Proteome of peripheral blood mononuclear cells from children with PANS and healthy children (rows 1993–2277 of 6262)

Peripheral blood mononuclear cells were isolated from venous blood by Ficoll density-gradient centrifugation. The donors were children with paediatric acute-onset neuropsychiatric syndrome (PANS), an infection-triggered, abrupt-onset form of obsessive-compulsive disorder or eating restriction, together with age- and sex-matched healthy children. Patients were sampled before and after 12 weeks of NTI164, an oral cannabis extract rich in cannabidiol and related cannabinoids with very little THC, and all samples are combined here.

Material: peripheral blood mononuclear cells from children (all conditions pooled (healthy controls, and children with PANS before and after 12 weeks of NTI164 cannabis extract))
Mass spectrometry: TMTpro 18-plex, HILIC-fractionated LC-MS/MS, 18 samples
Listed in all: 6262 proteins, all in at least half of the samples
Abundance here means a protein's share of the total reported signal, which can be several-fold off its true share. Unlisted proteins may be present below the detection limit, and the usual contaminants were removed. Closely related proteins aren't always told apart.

rank	symbol	name	share (ppm)
1993	PPP1CC	Serine/threonine-protein phosphatase PP1-gamma catalytic subunit	130
1994	MSH6	DNA mismatch repair protein Msh6	130
1995	TRIP11	Thyroid receptor-interacting protein 11	130
1996	STX7	Syntaxin-7	130
1997	RNF20	E3 ubiquitin-protein ligase BRE1A	130
1998	THOC1	THO complex subunit 1	130
1999	WASF2	Actin-binding protein WASF2	130
2000	ACTR1B	Beta-centractin	130
2001	GMFB	Glia maturation factor beta	130
2002	CHKB	Choline/ethanolamine kinase	130
2003	PSMD9	26S proteasome non-ATPase regulatory subunit 9	130
2004	DENND2D	DENN domain-containing protein 2D	130
2005	SSR1	Translocon-associated protein subunit alpha	130
2006	NAAA	N-acylethanolamine-hydrolyzing acid amidase	130
2007	PPP2R5A	Serine/threonine-protein phosphatase 2A 56 kDa regulatory subunit alpha isoform	130
2008	KDM2A	Lysine-specific demethylase 2A	130
2009	CUL4A	Cullin-4A	130
2010	PPIH	Peptidyl-prolyl cis-trans isomerase H	130
2011	SPCS3	Signal peptidase complex subunit 3	130
2012	NDUFV2	NADH dehydrogenase [ubiquinone] flavoprotein 2, mitochondrial	130
2013	ACP1	Low molecular weight phosphotyrosine protein phosphatase	130
2014	GRK6	G protein-coupled receptor kinase 6	130
2015	ETFDH	Electron transfer flavoprotein-ubiquinone oxidoreductase, mitochondrial	130
2016	STRN3	Striatin-3	130
2017	SYTL1	Synaptotagmin-like protein 1	130
2018	VPS51	Vacuolar protein sorting-associated protein 51 homolog	130
2019	CHMP7	Charged multivesicular body protein 7	130
2020	EPB41L2	Band 4.1-like protein 2	130
2021	DIABLO	Diablo IAP-binding mitochondrial protein	130
2022	AKT1	RAC-alpha serine/threonine-protein kinase	130
2023	CARD11	Caspase recruitment domain-containing protein 11	130
2024	SPCS2	Signal peptidase complex subunit 2	130
2025	BSG	Basigin	130
2026	ARHGAP10	Rho GTPase-activating protein 10	130
2027	ACTR10	Actin-related protein 10	130
2028	ADNP	Activity-dependent neuroprotector homeobox protein	130
2029	GFM1	Elongation factor G, mitochondrial	130
2030	EIF2B3	Translation initiation factor eIF2B subunit gamma	130
2031	DDRGK1	DDRGK domain-containing protein 1	130
2032	RPS12	Small ribosomal subunit protein eS12	130
2033	FAF1	FAS-associated factor 1	130
2034	CTSC	Dipeptidyl peptidase 1	130
2035	FTO	Alpha-ketoglutarate-dependent dioxygenase FTO	130
2036	RWDD1	RWD domain-containing protein 1	130
2037	FKBP1A/FKBP1C	Peptidyl-prolyl cis-trans isomerase FKBP1A	130
2038	HMGCL	Hydroxymethylglutaryl-CoA lyase, mitochondrial	130
2039	USP8	Ubiquitin carboxyl-terminal hydrolase 8	130
2040	DNAJC11	DnaJ homolog subfamily C member 11	130
2041	METAP2	Methionine aminopeptidase 2	130
2042	TCL1A	T-cell leukemia/lymphoma protein 1A	130
2043	COPS7A	COP9 signalosome complex subunit 7a	130
2044	ACOT7	Cytosolic acyl coenzyme A thioester hydrolase	130
2045	PSTPIP1	Proline-serine-threonine phosphatase-interacting protein 1	130
2046	HLA-DQB1	HLA class II histocompatibility antigen, DQ beta 1 chain	130
2047	TACC3	Transforming acidic coiled-coil-containing protein 3	130
2048	PGM2L1	Glucose 1,6-bisphosphate synthase	130
2049	ADRM1	Proteasomal ubiquitin receptor ADRM1	130
2050	KRAS	GTPase KRas	130
2051	STRN4	Striatin-4	130
2052	UBR1	E3 ubiquitin-protein ligase UBR1	130
2053	CAMK2G	Calcium/calmodulin-dependent protein kinase type II subunit gamma	130
2054	WDR82	WD repeat-containing protein 82	130
2055	HEBP1	Heme-binding protein 1	130
2056	NUP155	Nuclear pore complex protein Nup155	130
2057	RBM34	RNA-binding protein 34	130
2058	BRF1	Transcription factor IIIB 90 kDa subunit	130
2059	FARSA	Phenylalanine--tRNA ligase alpha subunit	130
2060	SULT1B1	Sulfotransferase 1B1	130
2061	HDAC2	Histone deacetylase 2	130
2062	PPIP5K2	Inositol hexakisphosphate and diphosphoinositol-pentakisphosphate kinase 2	130
2063	GOLGA4	Golgin subfamily A member 4	130
2064	COX6A1	Cytochrome c oxidase subunit 6A1, mitochondrial	130
2065	PIN1	Peptidyl-prolyl cis-trans isomerase NIMA-interacting 1	130
2066	INPP5A	Inositol polyphosphate-5-phosphatase A	130
2067	TBRG4	FAST kinase domain-containing protein 4	130
2068	TM9SF2	Transmembrane 9 superfamily member 2	130
2069	ARL6IP5	PRA1 family protein 3	130
2070	LGALSL	Galectin-related protein	130
2071	ATOX1	Copper transport protein ATOX1	130
2072	RBM12B	RNA-binding protein 12B	130
2073	WDR91	WD repeat-containing protein 91	130
2074	RBM22	Pre-mRNA-splicing factor RBM22	130
2075	NUTF2	Nuclear transport factor 2	130
2076	THOC5	THO complex subunit 5	130
2077	RBM3	RNA-binding protein 3	130
2078	STAG1	Cohesin subunit SA-1	130
2079	PARP4	Protein mono-ADP-ribosyltransferase PARP4	130
2080	RIC8A	Chaperone Ric-8A	130
2081	CSTF2T	Cleavage stimulation factor subunit 2 tau variant	130
2082	CD5	T-cell surface glycoprotein CD5	130
2083	ANGPT1	Angiopoietin-1	130
2084	PCCB	Propionyl-CoA carboxylase beta chain, mitochondrial	130
2085	COX5A	Cytochrome c oxidase subunit 5A, mitochondrial	120
2086	COPS3	COP9 signalosome complex subunit 3	120
2087	MIA2	Melanoma inhibitory activity protein 2	120
2088	PHF3	PHD finger protein 3	120
2089	GCLM	Glutamate--cysteine ligase regulatory subunit	120
2090	NDUFC2/NDUFC2-KCTD14	NADH dehydrogenase [ubiquinone] 1 subunit C2	120
2091	RELA	Transcription factor p65	120
2092	ABRAXAS2	BRISC complex subunit Abraxas 2	120
2093	ACSF3	Malonate--CoA ligase ACSF3, mitochondrial	120
2094	PLCB3	1-phosphatidylinositol 4,5-bisphosphate phosphodiesterase beta-3	120
2095	FIP1L1	Pre-mRNA 3'-end-processing factor FIP1	120
2096	ORM1	Alpha-1-acid glycoprotein 1	120
2097	PSD4	PH and SEC7 domain-containing protein 4	120
2098	CNTRL	Centriolin	120
2099	PTGES3	Prostaglandin E synthase 3	120
2100	CHD3	Chromodomain-helicase-DNA-binding protein 3	120
2101	FN3KRP	Ketosamine-3-kinase	120
2102	RPL22	Large ribosomal subunit protein eL22	120
2103	CTSG	Cathepsin G	120
2104	RPL18A	Large ribosomal subunit protein eL20	120
2105	ATP6V1H	V-type proton ATPase subunit H	120
2106	PANK4	4'-phosphopantetheine phosphatase	120
2107	PXN	Paxillin	120
2108	TERF2	Telomeric repeat-binding factor 2	120
2109	VPS36	Vacuolar protein-sorting-associated protein 36	120
2110	CPSF6	Cleavage and polyadenylation specificity factor subunit 6	120
2111	DIAPH2	Protein diaphanous homolog 2	120
2112	NUP88	Nuclear pore complex protein Nup88	120
2113	MAGT1	Dolichyl-diphosphooligosaccharide--protein glycosyltransferase subunit MAGT1	120
2114	RGS10	Regulator of G-protein signaling 10	120
2115	PLEKHF2	Pleckstrin homology domain-containing family F member 2	120
2116	PIK3CB	Phosphatidylinositol 4,5-bisphosphate 3-kinase catalytic subunit beta isoform	120
2117	SLAIN2	SLAIN motif-containing protein 2	120
2118	PSMA2	Proteasome subunit alpha type-2	120
2119	ERMP1	Endoplasmic reticulum metallopeptidase 1	120
2120	CEP135	Centrosomal protein of 135 kDa	120
2121	NOSIP	Nitric oxide synthase-interacting protein	120
2122	PLG	Plasminogen	120
2123	SEPTIN5	Septin-5	120
2124	FAM98B	Protein FAM98B	120
2125	REEP5	Receptor expression-enhancing protein 5	120
2126	COX6C	Cytochrome c oxidase subunit 6C	120
2127	PLPBP	Pyridoxal phosphate homeostasis protein	120
2128	ARFGEF2	Brefeldin A-inhibited guanine nucleotide-exchange protein 2	120
2129	NAXE	NAD(P)H-hydrate epimerase	120
2130	RPS20	Small ribosomal subunit protein uS10	120
2131	TBC1D22A	TBC1 domain family member 22A	120
2132	LDLRAP1	Low density lipoprotein receptor adapter protein 1	120
2133	PSMB3	Proteasome subunit beta type-3	120
2134	ALDH3A2	Aldehyde dehydrogenase family 3 member A2	120
2135	BCKDHA	2-oxoisovalerate dehydrogenase subunit alpha, mitochondrial	120
2136	RBM28	RNA-binding protein 28	120
2137	INPP4A	Inositol polyphosphate-4-phosphatase type I A	120
2138	CDS2	Phosphatidate cytidylyltransferase 2	120
2139	WBP2	WW domain-binding protein 2	120
2140	G3BP1	Ras GTPase-activating protein-binding protein 1	120
2141	AGFG1	Arf-GAP domain and FG repeat-containing protein 1	120
2142	BAG5	BAG family molecular chaperone regulator 5	120
2143	TMEM109	Voltage-gated monoatomic cation channel TMEM109	120
2144	LRRC57	Leucine-rich repeat-containing protein 57	120
2145	ACAT2	Acetyl-CoA acetyltransferase, cytosolic	120
2146	VIPAS39	Spermatogenesis-defective protein 39 homolog	120
2147	DDX47	Probable ATP-dependent RNA helicase DDX47	120
2148	RASSF5	Ras association domain-containing protein 5	120
2149	TIAL1	Nucleolysin TIAR	120
2150	LAMC1	Laminin subunit gamma-1	120
2151	PARVG	Gamma-parvin	120
2152	KRR1	KRR1 small subunit processome component homolog	120
2153	TC2N	Tandem C2 domains nuclear protein	120
2154	GPD1L	Glycerol-3-phosphate dehydrogenase 1-like protein	120
2155	TGOLN2	Trans-Golgi network integral membrane protein 2	120
2156	MT-CO2	Cytochrome c oxidase subunit 2	120
2157	SNRPG/SNRPGP15	Small nuclear ribonucleoprotein G	120
2158	MBNL1	Muscleblind-like protein 1	120
2159	CHMP1A	Charged multivesicular body protein 1a	120
2160	TM9SF3	Transmembrane 9 superfamily member 3	120
2161	GALM	Galactose mutarotase	120
2162	TP53BP1	TP53-binding protein 1	120
2163	TRADD	Tumor necrosis factor receptor type 1-associated DEATH domain protein	120
2164	EIF3F	Eukaryotic translation initiation factor 3 subunit F	120
2165	C9orf78	Splicing factor C9orf78	120
2166	SNX18	Sorting nexin-18	120
2167	IKZF1	DNA-binding protein Ikaros	120
2168	DENND4A	C-myc promoter-binding protein	120
2169	MCM7	DNA replication licensing factor MCM7	120
2170	PRPS2	Ribose-phosphate pyrophosphokinase 2	120
2171	UBE3C	Ubiquitin-protein ligase E3C	120
2172	PYHIN1	Pyrin and HIN domain-containing protein 1	120
2173	PPP3R1	Calcineurin subunit B type 1	120
2174	SIRPA/SIRPB1	Tyrosine-protein phosphatase non-receptor type substrate 1	120
2175	RALGAPB	Ral GTPase-activating protein subunit beta	120
2176	ASCC3	Activating signal cointegrator 1 complex subunit 3	120
2177	RCSD1	CapZ-interacting protein	120
2178	ANKRD13A	Ankyrin repeat domain-containing protein 13A	120
2179	PES1	Pescadillo homolog	120
2180	FLI1	Friend leukemia integration 1 transcription factor	120
2181	SCARB2	Lysosome membrane protein 2	120
2182	MTM1	Myotubularin	120
2183	EWSR1	RNA-binding protein EWS	120
2184	CMTM5	CKLF-like MARVEL transmembrane domain-containing protein 5	120
2185	SUCLG1	Succinate--CoA ligase [ADP/GDP-forming] subunit alpha, mitochondrial	120
2186	PRRC1	Protein PRRC1	120
2187	IWS1	Protein IWS1 homolog	120
2188	CYLD	Ubiquitin carboxyl-terminal hydrolase CYLD	120
2189	NT5C2	Cytosolic purine 5'-nucleotidase	120
2190	SSR4	Translocon-associated protein subunit delta	120
2191	ALDH18A1	Delta-1-pyrroline-5-carboxylate synthase	120
2192	ARFIP1	Arfaptin-1	120
2193	VAMP7	Vesicle-associated membrane protein 7	120
2194	VTN	Vitronectin	120
2195	RRP12	RRP12-like protein	120
2196	ENOPH1	Enolase-phosphatase E1	120
2197	EIF5	Eukaryotic translation initiation factor 5	120
2198	SRSF10	Serine/arginine-rich splicing factor 10	120
2199	PSMB10	Proteasome subunit beta type-10	120
2200	MPEG1	Macrophage-expressed gene 1 protein	110
2201	METAP1	Methionine aminopeptidase 1	110
2202	FUS	RNA-binding protein FUS	110
2203	ARF6	ADP-ribosylation factor 6	110
2204	PPP1R12C	Protein phosphatase 1 regulatory subunit 12C	110
2205	UBE2H	Ubiquitin-conjugating enzyme E2 H	110
2206	SRPK2	SRSF protein kinase 2	110
2207	SLC44A2	Choline transporter-like protein 2	110
2208	EEFSEC	Selenocysteine-specific elongation factor	110
2209	SGSH	N-sulphoglucosamine sulphohydrolase	110
2210	ZRANB2	Zinc finger Ran-binding domain-containing protein 2	110
2211	COLGALT1	Procollagen galactosyltransferase 1	110
2212	VPS29	Vacuolar protein sorting-associated protein 29	110
2213	SRSF5	Serine/arginine-rich splicing factor 5	110
2214	CHID1	Chitinase domain-containing protein 1	110
2215	RAPGEF6	Rap guanine nucleotide exchange factor 6	110
2216	NCOR1	Nuclear receptor corepressor 1	110
2217	MON2	Protein MON2 homolog	110
2218	TBC1D10B	TBC1 domain family member 10B	110
2219	RPS24	Small ribosomal subunit protein eS24	110
2220	MDC1	Mediator of DNA damage checkpoint protein 1	110
2221	SP110	Sp110 nuclear body protein	110
2222	SEMA4D	Semaphorin-4D	110
2223	CIRBP	Cold-inducible RNA-binding protein	110
2224	SF3B4	Splicing factor 3B subunit 4	110
2225	NDUFS6	NADH dehydrogenase [ubiquinone] iron-sulfur protein 6, mitochondrial	110
2226	RAVER1	Ribonucleoprotein PTB-binding 1	110
2227	ZC3H15	Zinc finger CCCH domain-containing protein 15	110
2228	CYCS	Cytochrome c	110
2229	SRPRB	Signal recognition particle receptor subunit beta	110
2230	MCCC1	Methylcrotonoyl-CoA carboxylase subunit alpha, mitochondrial	110
2231	SF1	Splicing factor 1	110
2232	BRCC3	Lys-63-specific deubiquitinase BRCC36	110
2233	NELFB	Negative elongation factor B	110
2234	BRD3	Bromodomain-containing protein 3	110
2235	BCAT2	Branched-chain-amino-acid aminotransferase, mitochondrial	110
2236	ELMO2	Engulfment and cell motility protein 2	110
2237	MAN2A1	Alpha-mannosidase 2	110
2238	PTBP1	Polypyrimidine tract-binding protein 1	110
2239	EIF4E	Eukaryotic translation initiation factor 4E	110
2240	DOK1	Docking protein 1	110
2241	VAV3	Guanine nucleotide exchange factor VAV3	110
2242	UBA5	Ubiquitin-like modifier-activating enzyme 5	110
2243	PPP2CA	Serine/threonine-protein phosphatase 2A catalytic subunit alpha isoform	110
2244	ST3GAL6	Type 2 lactosamine alpha-2,3-sialyltransferase	110
2245	PYM1	Partner of Y14 and mago	110
2246	ERC1	ELKS/Rab6-interacting/CAST family member 1	110
2247	MORC3	MORC family CW-type zinc finger protein 3	110
2248	CHMP2B	Charged multivesicular body protein 2b	110
2249	PCM1	Pericentriolar material 1 protein	110
2250	PFDN2	Prefoldin subunit 2	110
2251	GMDS	GDP-mannose 4,6 dehydratase	110
2252	IK	Protein Red	110
2253	RPS5	Small ribosomal subunit protein uS7	110
2254	NUDCD3	NudC domain-containing protein 3	110
2255	TPD52	Tumor protein D52	110
2256	CD4	T-cell surface glycoprotein CD4	110
2257	SLC9A9	Sodium/hydrogen exchanger 9	110
2258	CMIP	C-Maf-inducing protein	110
2259	TFRC	Transferrin receptor protein 1	110
2260	POLR2E	DNA-directed RNA polymerases I, II, and III subunit RPABC1	110
2261	SNX29	Sorting nexin-29	110
2262	PIP4K2C	Phosphatidylinositol 5-phosphate 4-kinase type-2 gamma	110
2263	GBP5	Guanylate-binding protein 5	110
2264	TUBGCP3	Gamma-tubulin complex component 3	110
2265	MBD2	Methyl-CpG-binding domain protein 2	110
2266	MAN2C1	Alpha-mannosidase 2C1	110
2267	RHOT2	Mitochondrial Rho GTPase 2	110
2268	SRSF9	Serine/arginine-rich splicing factor 9	110
2269	CWF19L1	CWF19-like protein 1	110
2270	SUPV3L1	ATP-dependent RNA helicase SUPV3L1, mitochondrial	110
2271	ATE1	Arginyl-tRNA--protein transferase 1	110
2272	RPAP3	RNA polymerase II-associated protein 3	110
2273	ATP5PF	ATP synthase peripheral stalk subunit F6, mitochondrial	110
2274	SRSF2	Serine/arginine-rich splicing factor 2	110
2275	WDR18	WD repeat-containing protein 18	110
2276	REPS1	RalBP1-associated Eps domain-containing protein 1	110
2277	VPS39	Vam6/Vps39-like protein	110